## CHPF2, Hexosyltransferase in Gallus gallus

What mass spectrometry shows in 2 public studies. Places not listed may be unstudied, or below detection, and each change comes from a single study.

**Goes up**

chondrogenic micromass cultures from chicken embryonic limb bud chondroprogenitor cells | day 15 vs day 1 of chondrogenic culture | 1.9x (n=3)
chondrogenic micromass cultures from chicken embryonic limb bud chondroprogenitor cells | day 6 vs day 1 of chondrogenic culture | 2.1x (n=3)

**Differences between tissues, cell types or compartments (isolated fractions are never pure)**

Gallus gallus embryo cells | migrasomes (collagen) vs cell body | 2.4x higher (n=3)